**Lipid changes in rat supraspinatus muscle 60 days after rotator cuff tear versus day 0**

Rats had both supraspinatus tendons torn. Left supraspinatus muscle harvested 60 days later was compared with muscle harvested at the time of surgery, using reversed-phase LC-MS lipidomics in positive ion mode. Chronic tears in people and animals lead to muscle atrophy and fatty infiltration, which is a major obstacle to successful repair.

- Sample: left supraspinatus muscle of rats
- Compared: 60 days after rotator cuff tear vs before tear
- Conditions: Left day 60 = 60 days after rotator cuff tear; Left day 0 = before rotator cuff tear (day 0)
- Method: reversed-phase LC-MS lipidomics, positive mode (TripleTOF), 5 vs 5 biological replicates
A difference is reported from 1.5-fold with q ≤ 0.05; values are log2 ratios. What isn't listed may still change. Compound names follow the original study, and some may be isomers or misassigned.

Of 461 compounds tested, 101 were higher and 46 lower in “Left day 60” than in “Left day 0”.

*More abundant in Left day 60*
Name,Log2 fold change,Same direction in
TG 60:2,+5.6,5/5
TG 40:1,+5.6,5/5
TG 60:3,+5.2,5/5
TG 61:2,+5.1,5/5
TG 58:2,+5.0,5/5
TG 42:2,+5.0,5/5
TG 52:7,+4.8,5/5
TG 56:1,+4.7,5/5
TG 46:3,+4.7,5/5
TG 58:11,+4.7,5/5
TG 62:3,+4.7,5/5
TG 62:14,+4.7,5/5
TG 42:1,+4.7,5/5
TG 59:2,+4.6,5/5
TG 54:8,+4.5,5/5
TG 62:4,+4.5,5/5
TG 44:2,+4.4,5/5
TG 54:9,+4.2,5/5
TG 58:1,+4.1,5/5
TG 60:4,+4.1,5/5
TG 60:12,+4.1,5/5
TG 46:2,+4.1,5/5
TG 61:4,+4.1,5/5
TG 50:5,+4.0,5/5
TG 44:1,+4.0,5/5
TG 60:13,+4.0,5/5
TG 62:5,+4.0,5/5
TG 56:9,+3.9,5/5
TG 48:3,+3.8,5/5
TG 62:13,+3.7,5/5
TG 52:6,+3.7,5/5
TG 56:2,+3.6,5/5
TG 58:3,+3.6,5/5
TG 54:1,+3.6,5/5
TG 56:0,+3.5,5/5
TG 58:10,+3.5,5/5
TG 56:10,+3.5,5/5
TG 42:0,+3.4,5/5
TG 49:4,+3.3,5/5
TG 60:11,+3.2,5/5
TG 62:8,+3.1,5/5
TG 50:4,+2.8,5/5
TG 62:7,+2.8,5/5
TG 48:2,+2.7,5/5
TG 58:9,+2.6,5/5
TG 58:4,+2.6,5/5
TG 57:9,+2.6,5/5
TG 54:2,+2.5,5/5
TG 56:3,+2.5,5/5
TG 56:8,+2.4,5/5
TG 51:6,+2.4,5/5
TG 46:1,+2.4,5/5
TG 62:12,+2.3,5/5
TG 49:3,+2.3,5/5
TG 52:0,+2.3,5/5
TG 54:0,+2.3,5/5
PC 41:1,+2.3,5/5
TG 53:1,+2.3,5/5
TG 55:6,+2.2,5/5
TG 60:6,+2.2,5/5
TG 62:11,+2.2,5/5
TG 60:7,+2.2,5/5
TG 53:2,+2.2,5/5
TG 52:1,+2.2,5/5
TG 58:5,+2.2,5/5
TG 52:5,+2.1,5/5
TG 55:1,+2.1,5/5
TG 48:1,+2.1,5/5
TG 55:2,+2.0,5/5
TG 60:10,+1.9,5/5
TG 56:4,+1.9,5/5
TG 55:3,+1.9,5/5
TG 51:1,+1.9,5/5
TG 56:7,+1.9,5/5
TG 53:0,+1.9,5/5
TG 58:8,+1.8,5/5
TG 59:4,+1.8,5/5
TG 60:8,+1.7,5/5
PC 18:0,+1.7,5/5
TG 62:10,+1.7,5/5
TG 57:8,+1.7,5/5
TG 57:2,+1.7,5/5
TG 60:9,+1.6,5/5
TG 58:6,+1.5,5/5
TG 54:3,+1.5,5/5
TG 56:5,+1.5,5/5
TG 56:6,+1.5,5/5
TG 50:3,+1.5,5/5
PC 42:1,+1.5,4/5
TG 51:2,+1.4,5/5
TG 50:0,+1.4,5/5
TG 58:7,+1.3,5/5
TG 46:0,+1.2,5/5
TG 50:1,+1.2,5/5
DG 37:0,+1.2,5/5
TG 52:2,+0.9,5/5
TG 49:2,+0.8,5/5
TG 49:1,+0.8,5/5
PE P-36:5,+0.8,5/5
SM 42:2,+0.7,5/5
SM 34:1,+0.7,5/5

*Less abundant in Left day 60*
Metabolite,Log2 fold change,Same direction in
CE 20:3,-2.7,5/5
CE 20:4,-2.5,5/5
TG 51:0,-1.8,5/5
PC 40:8,-1.7,5/5
LPE 22:5,-1.5,5/5
PC 42:9,-1.5,5/5
PC 42:8,-1.4,5/5
PE 41:6,-1.3,5/5
PC 40:7,-1.3,5/5
LPE 22:6,-1.2,5/5
PC 37:6,-1.2,4/5
PE 40:6,-1.1,5/5
PC 37:4,-1.1,5/5
DG 40:8,-1.1,5/5
PE P-34:2,-1.1,5/5
PC 39:5,-1.1,5/5
PC 42:11,-1.0,5/5
PE P-40:5,-1.0,5/5
PE 40:8,-1.0,4/5
PC 40:9,-1.0,5/5
PC 40:5,-1.0,5/5
PE P-40:6,-1.0,5/5
PC 39:4,-1.0,5/5
DG 40:7,-1.0,5/5
PC 39:6,-0.9,5/5
PE P-34:0,-0.9,5/5
DG 40:6,-0.9,5/5
DG 40:5,-0.9,5/5
SM 37:1,-0.9,5/5
TG 52:4,-0.9,5/5
MG 17:0,-0.9,5/5
SM 38:4,-0.9,5/5
PC 35:4,-0.9,5/5
MG 18:1,-0.8,5/5
PE 38:1,-0.8,4/5
PC 37:3,-0.8,5/5
PC 37:5,-0.8,4/5
PE 34:0,-0.8,5/5
SM 36:0,-0.8,5/5
TG 52:3,-0.8,5/5
PE 37:4,-0.7,5/5
DG 34:0,-0.7,5/5
PE 35:1,-0.7,5/5
PE 42:10,-0.7,5/5
DG 38:5,-0.7,5/5
PE P-38:6,-0.6,5/5

Many triacylglycerols rise 15- to nearly 50-fold, larger than at earlier times, consistent with well-established intramuscular fat. Cholesteryl esters CE 20:3 and CE 20:4 fall about 6-fold. Phospholipids with polyunsaturated chains, including plasmalogen PE species such as PE P-40:6, are also lower. Much of the triacylglycerol signal probably comes from adipocytes infiltrating the muscle rather than from the muscle fibres themselves.